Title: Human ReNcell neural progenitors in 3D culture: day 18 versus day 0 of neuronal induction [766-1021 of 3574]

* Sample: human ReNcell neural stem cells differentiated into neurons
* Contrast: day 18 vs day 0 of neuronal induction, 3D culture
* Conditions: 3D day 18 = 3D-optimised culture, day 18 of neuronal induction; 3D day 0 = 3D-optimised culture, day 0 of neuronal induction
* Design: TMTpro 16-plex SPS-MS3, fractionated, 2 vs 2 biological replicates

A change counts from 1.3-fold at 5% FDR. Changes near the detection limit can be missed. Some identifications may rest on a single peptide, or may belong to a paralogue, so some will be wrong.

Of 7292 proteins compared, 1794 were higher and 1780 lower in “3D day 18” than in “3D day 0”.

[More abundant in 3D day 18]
* RBM20, RNA-binding protein 20; 2.3×, 2/2 agree
* LLGL1, Lethal(2) giant larvae protein homolog 1; 2.3×, 2/2 agree
* NADK2, NAD kinase 2, mitochondrial; 2.3×, 2/2 agree
* ITGB8, Integrin beta-8; 2.3×, 2/2 agree
* PHKA2, Phosphorylase b kinase regulatory subunit alpha, liver isoform; 2.3×, 2/2 agree
* AK7, Adenylate kinase 7; 2.3×, 2/2 agree
* AHCYL2, Adenosylhomocysteinase 3; 2.3×, 2/2 agree
* NKTR, NK-tumor recognition protein; 2.3×, 2/2 agree
* BLTP2, Bridge-like lipid transfer protein family member 2; 2.3×, 2/2 agree
* RND3, Rho-related GTP-binding protein RhoE; 2.3×, 2/2 agree
* BASP1, Brain acid soluble protein 1; 2.3×, 2/2 agree
* FBXO6, F-box only protein 6; 2.3×, 2/2 agree
* MESD, LRP chaperone MESD; 2.3×, 2/2 agree
* PON2, Serum paraoxonase/arylesterase 2; 2.3×, 2/2 agree
* PCDH7, Protocadherin-7; 2.3×, 2/2 agree
* VPS9D1, VPS9 domain-containing protein 1; 2.3×, 2/2 agree
* PLA2G6, 85/88 kDa calcium-independent phospholipase A2; 2.3×, 2/2 agree
* SLC2A1, Solute carrier family 2, facilitated glucose transporter member 1; 2.3×, 2/2 agree
* FHL1, Four and a half LIM domains protein 1; 2.3×, 2/2 agree
* GYG1, Glycogenin-1; 2.3×, 2/2 agree
* SLIT1, Slit homolog 1 protein; 2.3×, 2/2 agree
* RRAGB, Ras-related GTP-binding protein B; 2.3×, 2/2 agree
* NXN, Nucleoredoxin; 2.3×, 2/2 agree
* PON1, Serum paraoxonase/arylesterase 1; 2.3×, 2/2 agree
* ILDR2, Immunoglobulin-like domain-containing receptor 2; 2.3×, 2/2 agree
* GPR39, G-protein coupled receptor 39; 2.3×, 2/2 agree
* SGSH, N-sulphoglucosamine sulphohydrolase; 2.3×, 2/2 agree
* SLC25A4, ADP/ATP translocase 1; 2.3×, 2/2 agree
* CHST7, Carbohydrate sulfotransferase 7; 2.3×, 2/2 agree
* ACVR2A, Activin receptor type-2A; 2.3×, 2/2 agree
* FN3K, Fructosamine-3-kinase; 2.3×, 2/2 agree
* SCN9A, Sodium channel protein type 9 subunit alpha; 2.3×, 2/2 agree
* SLC67A1, Solute carrier family 67 member A1; 2.3×, 2/2 agree
* GALNT17, Polypeptide N-acetylgalactosaminyltransferase 17; 2.3×, 2/2 agree
* PIP5K1C, Phosphatidylinositol 4-phosphate 5-kinase type-1 gamma; 2.2×, 2/2 agree
* ABLIM1, Actin-binding LIM protein 1; 2.2×, 2/2 agree
* FIG4, Polyphosphoinositide phosphatase; 2.2×, 2/2 agree
* TLR3, Toll-like receptor 3; 2.2×, 2/2 agree
* GAA, Lysosomal alpha-glucosidase; 2.2×, 2/2 agree
* RDH11, Retinol dehydrogenase 11; 2.2×, 2/2 agree
* ERLIN2, Erlin-2; 2.2×, 2/2 agree
* IFIT1, Antiviral innate immune response effector IFIT1; 2.2×, 2/2 agree
* DNAJC5, DnaJ homolog subfamily C member 5; 2.2×, 2/2 agree
* MID1, E3 ubiquitin-protein ligase Midline-1; 2.2×, 2/2 agree
* GALC, Galactocerebrosidase; 2.2×, 2/2 agree
* SLC25A46, Mitochondrial outer membrane protein SLC25A46; 2.2×, 2/2 agree
* KIF14, Kinesin-like protein KIF14; 2.2×, 2/2 agree
* ALDH9A1, 4-trimethylaminobutyraldehyde dehydrogenase; 2.2×, 2/2 agree
* SRGAP3, SLIT-ROBO Rho GTPase-activating protein 3; 2.2×, 2/2 agree
* GALK1, Galactokinase; 2.2×, 2/2 agree
* CHID1, Chitinase domain-containing protein 1; 2.2×, 2/2 agree
* RAB5B, Ras-related protein Rab-5B; 2.2×, 2/2 agree
* HSPB8, Heat shock protein beta-8; 2.2×, 2/2 agree
* HSD11B2, 11-beta-hydroxysteroid dehydrogenase type 2; 2.2×, 2/2 agree
* DAPK1, Death-associated protein kinase 1; 2.2×, 2/2 agree
* RRAGC, Ras-related GTP-binding protein C; 2.2×, 2/2 agree
* TMTC4, Protein O-mannosyl-transferase TMTC4; 2.2×, 2/2 agree
* MCCC1, Methylcrotonoyl-CoA carboxylase subunit alpha, mitochondrial; 2.2×, 2/2 agree
* MBTPS1, Membrane-bound transcription factor site-1 protease; 2.2×, 2/2 agree
* GCDH, Glutaryl-CoA dehydrogenase, mitochondrial; 2.2×, 2/2 agree
* DNAH8, Dynein axonemal heavy chain 8; 2.2×, 2/2 agree
* IQGAP2, Ras GTPase-activating-like protein IQGAP2; 2.2×, 2/2 agree
* PARS2, Probable proline--tRNA ligase, mitochondrial; 2.2×, 2/2 agree
* DGLUCY, D-glutamate cyclase, mitochondrial; 2.2×, 2/2 agree
* EPDR1, Mammalian ependymin-related protein 1; 2.2×, 2/2 agree
* BTBD3, BTB/POZ domain-containing protein 3; 2.2×, 2/2 agree
* PLCD3, 1-phosphatidylinositol 4,5-bisphosphate phosphodiesterase delta-3; 2.2×, 2/2 agree
* AMOTL2, Angiomotin-like protein 2; 2.2×, 2/2 agree
* CMAS, N-acylneuraminate cytidylyltransferase; 2.2×, 2/2 agree
* DCXR, L-xylulose reductase; 2.2×, 2/2 agree
* GPT2, Alanine aminotransferase 2; 2.2×, 2/2 agree
* CACFD1, Calcium channel flower homolog; 2.2×, 2/2 agree
* PBLD, Phenazine biosynthesis-like domain-containing protein; 2.2×, 2/2 agree
* OAS3, 2'-5'-oligoadenylate synthase 3; 2.2×, 2/2 agree
* SLC25A1, Tricarboxylate transport protein, mitochondrial; 2.2×, 2/2 agree
* ALDOC, Fructose-bisphosphate aldolase C; 2.2×, 2/2 agree
* POU2F1, POU domain, class 2, transcription factor 1; 2.2×, 2/2 agree
* MYO6, Unconventional myosin-VI; 2.2×, 2/2 agree
* PLP1, Myelin proteolipid protein; 2.2×, 2/2 agree
* ANGPTL4, Angiopoietin-related protein 4; 2.2×, 2/2 agree
* CTNND2, Catenin delta-2; 2.2×, 2/2 agree
* EFNB1, Ephrin-B1; 2.2×, 2/2 agree
* ABHD4, (Lyso)-N-acylphosphatidylethanolamine lipase; 2.2×, 2/2 agree
* NMRK1, Nicotinamide riboside kinase 1; 2.2×, 2/2 agree
* RGMA, Repulsive guidance molecule A; 2.2×, 2/2 agree
* NUBPL, Iron-sulfur cluster transfer protein NUBPL; 2.2×, 2/2 agree
* HNMT, Histamine N-methyltransferase; 2.2×, 2/2 agree
* RFTN1, Raftlin; 2.1×, 2/2 agree
* SAT2, Thialysine N-epsilon-acetyltransferase; 2.1×, 2/2 agree
* TSC1, Hamartin; 2.1×, 2/2 agree
* COL6A3, Collagen alpha-3(VI) chain; 2.1×, 2/2 agree
* CYRIA, CYFIP-related Rac1 interactor A; 2.1×, 2/2 agree
* LRP2, Low-density lipoprotein receptor-related protein 2; 2.1×, 2/2 agree
* SAC3D1, SAC3 domain-containing protein 1; 2.1×, 2/2 agree
* EEF1A2, Elongation factor 1-alpha 2; 2.1×, 2/2 agree
* CDKN2C, Cyclin-dependent kinase 4 inhibitor C; 2.1×, 2/2 agree
* NSMF, NMDA receptor synaptonuclear signaling and neuronal migration factor; 2.1×, 2/2 agree
* RRAS2, Ras-related protein R-Ras2; 2.1×, 2/2 agree
* SPATA20, Spermatogenesis-associated protein 20; 2.1×, 2/2 agree
* STK32C, Serine/threonine-protein kinase 32C; 2.1×, 2/2 agree
* GSTT1, Glutathione S-transferase theta-1; 2.1×, 2/2 agree
* RABL3, Rab-like protein 3; 2.1×, 2/2 agree
* NCEH1, Neutral cholesterol ester hydrolase 1; 2.1×, 2/2 agree
* PECR, Peroxisomal trans-2-enoyl-CoA reductase; 2.1×, 2/2 agree
* TBC1D9, TBC1 domain family member 9; 2.1×, 2/2 agree
* YES1, Tyrosine-protein kinase Yes; 2.1×, 2/2 agree
* MVB12B, Multivesicular body subunit 12B; 2.1×, 2/2 agree
* STK33, Serine/threonine-protein kinase 33; 2.1×, 2/2 agree
* RAB5A, Ras-related protein Rab-5A; 2.1×, 2/2 agree
* SRC, Proto-oncogene tyrosine-protein kinase Src; 2.1×, 2/2 agree
* RAB22A, Ras-related protein Rab-22A; 2.1×, 2/2 agree
* HACD3, Very-long-chain (3R)-3-hydroxyacyl-CoA dehydratase 3; 2.1×, 2/2 agree
* LRRN1, Leucine-rich repeat neuronal protein 1; 2.1×, 2/2 agree
* PLSCR3, Phospholipid scramblase 3; 2.1×, 2/2 agree
* SFXN1, Sideroflexin-1; 2.1×, 2/2 agree
* ACSF2, Medium-chain acyl-CoA ligase ACSF2, mitochondrial; 2.1×, 2/2 agree
* OSBPL2, Oxysterol-binding protein-related protein 2; 2.1×, 2/2 agree
* PLA2G12A, Group XIIA secretory phospholipase A2; 2.1×, 2/2 agree
* H6PD, GDH/6PGL endoplasmic bifunctional protein; 2.1×, 2/2 agree
* TM7SF2, Delta(14)-sterol reductase TM7SF2; 2.1×, 2/2 agree
* PDGFRB, Platelet-derived growth factor receptor beta; 2.1×, 2/2 agree
* BCAP29, B-cell receptor-associated protein 29; 2.1×, 2/2 agree
* MAP3K5, Mitogen-activated protein kinase kinase kinase 5; 2.1×, 2/2 agree
* GHDC, GH3 domain-containing protein; 2.1×, 2/2 agree
* SEC61A2, Protein transport protein Sec61 subunit alpha isoform 2; 2.1×, 2/2 agree
* PNPLA8, Calcium-independent phospholipase A2-gamma; 2.1×, 2/2 agree
* OCLN, Occludin; 2.1×, 2/2 agree
* JAKMIP2, Janus kinase and microtubule-interacting protein 2; 2.1×, 2/2 agree

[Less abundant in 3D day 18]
* MLLT11, Protein AF1q; 2.2×, 2/2 agree
* TAF10, Transcription initiation factor TFIID subunit 10; 2.2×, 2/2 agree
* SS18, Protein SSXT; 2.2×, 2/2 agree
* SRFBP1, Serum response factor-binding protein 1; 2.2×, 2/2 agree
* C1D, Nuclear nucleic acid-binding protein C1D; 2.2×, 2/2 agree
* UTP14A, U3 small nucleolar RNA-associated protein 14 homolog A; 2.2×, 2/2 agree
* FLNB, Filamin-B; 2.2×, 2/2 agree
* BOD1, Biorientation of chromosomes in cell division protein 1; 2.2×, 2/2 agree
* TAF4, Transcription initiation factor TFIID subunit 4; 2.2×, 2/2 agree
* GPATCH11, G patch domain-containing protein 11; 2.2×, 2/2 agree
* ELOA, Elongin-A; 2.2×, 2/2 agree
* FANCI, Fanconi anemia group I protein; 2.2×, 2/2 agree
* MCM6, DNA replication licensing factor MCM6; 2.2×, 2/2 agree
* CLSTN1, Calsyntenin-1; 2.2×, 2/2 agree
* GPRIN1, G protein-regulated inducer of neurite outgrowth 1; 2.2×, 2/2 agree
* TXNL4A, Thioredoxin-like protein 4A; 2.2×, 2/2 agree
* NOP2, 28S rRNA (cytosine(4447)-C(5))-methyltransferase; 2.2×, 2/2 agree
* BCL7B, B-cell CLL/lymphoma 7 protein family member B; 2.2×, 2/2 agree
* C9orf78, Splicing factor C9orf78; 2.2×, 2/2 agree
* PTMA, Prothymosin alpha; 2.2×, 2/2 agree
* UBE2E1, Ubiquitin-conjugating enzyme E2 E1; 2.2×, 2/2 agree
* UBL4A, Ubiquitin-like protein 4A; 2.2×, 2/2 agree
* RPP25L, Ribonuclease P protein subunit p25-like protein; 2.2×, 2/2 agree
* AVEN, Cell death regulator Aven; 2.2×, 2/2 agree
* VBP1, Prefoldin subunit 3; 2.2×, 2/2 agree
* ATAD2, ATPase family AAA domain-containing protein 2; 2.2×, 2/2 agree
* HEXIM1, Protein HEXIM1; 2.2×, 2/2 agree
* CIC, Protein capicua homolog; 2.2×, 2/2 agree
* MRPL14, Large ribosomal subunit protein uL14m; 2.2×, 2/2 agree
* PAXIP1, PAX-interacting protein 1; 2.2×, 2/2 agree
* HAT1, Histone acetyltransferase type B catalytic subunit; 2.2×, 2/2 agree
* DUT, Deoxyuridine 5'-triphosphate nucleotidohydrolase, mitochondrial; 2.2×, 2/2 agree
* TBL1XR1, F-box-like/WD repeat-containing protein TBL1XR1; 2.2×, 2/2 agree
* HMGB1, High mobility group protein B1; 2.2×, 2/2 agree
* PDAP1, 28 kDa heat- and acid-stable phosphoprotein; 2.2×, 2/2 agree
* LBR, Delta(14)-sterol reductase LBR; 2.2×, 2/2 agree
* ZFAND3, AN1-type zinc finger protein 3; 2.2×, 2/2 agree
* NUCKS1, Nuclear ubiquitous casein and cyclin-dependent kinase substrate 1; 2.2×, 2/2 agree
* WIPF1, WAS/WASL-interacting protein family member 1; 2.2×, 2/2 agree
* NCAPH, Condensin complex subunit 2; 2.2×, 2/2 agree
* ASDURF, ASNSD1 upstream open reading frame protein; 2.2×, 2/2 agree
* PMM2, Phosphomannomutase 2; 2.2×, 2/2 agree
* FYTTD1, UAP56-interacting factor; 2.2×, 2/2 agree
* KIF11, Kinesin-like protein KIF11; 2.2×, 2/2 agree
* TRMT10A, tRNA methyltransferase 10 homolog A; 2.2×, 2/2 agree
* GEMIN6, Gem-associated protein 6; 2.2×, 2/2 agree
* TPI1, Triosephosphate isomerase; 2.2×, 2/2 agree
* GATB, Glutamyl-tRNA(Gln) amidotransferase subunit B, mitochondrial; 2.2×, 2/2 agree
* NUDC, Nuclear migration protein nudC; 2.2×, 2/2 agree
* RNASEH2C, Ribonuclease H2 subunit C; 2.2×, 2/2 agree
* ADPRH, ADP-ribosylhydrolase ARH1; 2.2×, 2/2 agree
* CIAPIN1, Anamorsin; 2.2×, 2/2 agree
* POLE3, DNA polymerase epsilon subunit 3; 2.2×, 2/2 agree
* PRKRIP1, PRKR-interacting protein 1; 2.2×, 2/2 agree
* SNCA, Alpha-synuclein; 2.2×, 2/2 agree
* ABRAXAS1, BRCA1-A complex subunit Abraxas 1; 2.2×, 2/2 agree
* UBE2T, Ubiquitin-conjugating enzyme E2 T; 2.2×, 2/2 agree
* ATF7IP, Activating transcription factor 7-interacting protein 1; 2.2×, 2/2 agree
* CCDC102A, Coiled-coil domain-containing protein 102A; 2.2×, 2/2 agree
* ZC3H14, Zinc finger CCCH domain-containing protein 14; 2.2×, 2/2 agree
* FAM136A, Protein FAM136A; 2.2×, 2/2 agree
* UBE2K, Ubiquitin-conjugating enzyme E2 K; 2.1×, 2/2 agree
* MRPS14, Small ribosomal subunit protein uS14m; 2.1×, 2/2 agree
* NELFE, Negative elongation factor E; 2.1×, 2/2 agree
* RSRC2, Arginine/serine-rich coiled-coil protein 2; 2.1×, 2/2 agree
* FTO, Alpha-ketoglutarate-dependent dioxygenase FTO; 2.1×, 2/2 agree
* ATXN2L, Ataxin-2-like protein; 2.1×, 2/2 agree
* POLDIP3, Polymerase delta-interacting protein 3; 2.1×, 2/2 agree
* RPAP3, RNA polymerase II-associated protein 3; 2.1×, 2/2 agree
* LSM8, U6 snRNA-associated Sm-like protein LSm8; 2.1×, 2/2 agree
* TCEA2, Transcription elongation factor A protein 2; 2.1×, 2/2 agree
* MCM7, DNA replication licensing factor MCM7; 2.1×, 2/2 agree
* ELAC2, Zinc phosphodiesterase ELAC protein 2; 2.1×, 2/2 agree
* POLA1, DNA polymerase alpha catalytic subunit; 2.1×, 2/2 agree
* SNRPG, Small nuclear ribonucleoprotein G; 2.1×, 2/2 agree
* LSM5, U6 snRNA-associated Sm-like protein LSm5; 2.1×, 2/2 agree
* CHCHD5, Coiled-coil-helix-coiled-coil-helix domain-containing protein 5; 2.1×, 2/2 agree
* EXOSC5, Exosome complex component RRP46; 2.1×, 2/2 agree
* ZC3H15, Zinc finger CCCH domain-containing protein 15; 2.1×, 2/2 agree
* BLMH, Bleomycin hydrolase; 2.1×, 2/2 agree
* NOP10, H/ACA ribonucleoprotein complex subunit 3; 2.1×, 2/2 agree
* MEPCE, 7SK snRNA methylphosphate capping enzyme; 2.1×, 2/2 agree
* CXXC5, CXXC-type zinc finger protein 5; 2.1×, 2/2 agree
* ACYP1, Acylphosphatase-1; 2.1×, 2/2 agree
* DCPS, m7GpppX diphosphatase; 2.1×, 2/2 agree
* ASF1B, Histone chaperone ASF1B; 2.1×, 2/2 agree
* SOX2, Transcription factor SOX-2; 2.1×, 2/2 agree
* PFAS, Phosphoribosylformylglycinamidine synthase; 2.1×, 2/2 agree
* SEPHS1, Selenide, water dikinase 1; 2.1×, 2/2 agree
* TAF3, Transcription initiation factor TFIID subunit 3; 2.1×, 2/2 agree
* PLA2G4A, Cytosolic phospholipase A2; 2.1×, 2/2 agree
* CCNA2, Cyclin-A2; 2.1×, 2/2 agree
* TRIAP1, TP53-regulated inhibitor of apoptosis 1; 2.1×, 2/2 agree
* NEFL, Neurofilament light polypeptide; 2.1×, 2/2 agree
* CDC37, Hsp90 co-chaperone Cdc37; 2.1×, 2/2 agree
* U2AF2, Splicing factor U2AF 65 kDa subunit; 2.1×, 2/2 agree
* MCM2, DNA replication licensing factor MCM2; 2.1×, 2/2 agree
* BCCIP, BRCA2 and CDKN1A-interacting protein; 2.1×, 2/2 agree
* SLAIN1, SLAIN motif-containing protein 1; 2.1×, 2/2 agree
* ENO1, Alpha-enolase; 2.1×, 2/2 agree
* POLE, DNA polymerase epsilon catalytic subunit A; 2.1×, 2/2 agree
* BRD4, Bromodomain-containing protein 4; 2.1×, 2/2 agree
* TADA3, Transcriptional adapter 3; 2.1×, 2/2 agree
* FAR1, Fatty acyl-CoA reductase 1; 2.1×, 2/2 agree
* PKIG, cAMP-dependent protein kinase inhibitor gamma; 2.1×, 2/2 agree
* NDUFA7, NADH dehydrogenase [ubiquinone] 1 alpha subcomplex subunit 7; 2.1×, 2/2 agree
* PSMG2, Proteasome assembly chaperone 2; 2.1×, 2/2 agree
* NEFM, Neurofilament medium polypeptide; 2.1×, 2/2 agree
* NUFIP2, FMR1-interacting protein NUFIP2; 2.1×, 2/2 agree
* DENND1A, DENN domain-containing protein 1A; 2.1×, 2/2 agree
* PTMS, Parathymosin; 2.1×, 2/2 agree
* STEEP1, STING ER exit protein; 2.1×, 2/2 agree
* SDF4, 45 kDa calcium-binding protein; 2.1×, 2/2 agree
* CENPN, Centromere protein N; 2.1×, 2/2 agree
* MCM3, DNA replication licensing factor MCM3; 2.1×, 2/2 agree
* PSMG1, Proteasome assembly chaperone 1; 2.1×, 2/2 agree
* COTL1, Coactosin-like protein; 2.1×, 2/2 agree
* ISYNA1, Inositol-3-phosphate synthase 1; 2.1×, 2/2 agree
* MMP2, 72 kDa type IV collagenase; 2.1×, 2/2 agree
* KHDRBS3, KH domain-containing, RNA-binding, signal transduction-associated protein 3; 2.1×, 2/2 agree
* S100A10, Protein S100-A10; 2.1×, 2/2 agree
* TBCA, Tubulin-specific chaperone A; 2.1×, 2/2 agree
* EIF3G, Eukaryotic translation initiation factor 3 subunit G; 2.1×, 2/2 agree
* CDC5L, Cell division cycle 5-like protein; 2.1×, 2/2 agree
* URI1, Unconventional prefoldin RPB5 interactor 1; 2.1×, 2/2 agree
* PDLIM7, PDZ and LIM domain protein 7; 2.1×, 2/2 agree
* NDC80, Kinetochore protein NDC80 homolog; 2.1×, 2/2 agree
* PPM1G, Protein phosphatase 1G; 2.1×, 2/2 agree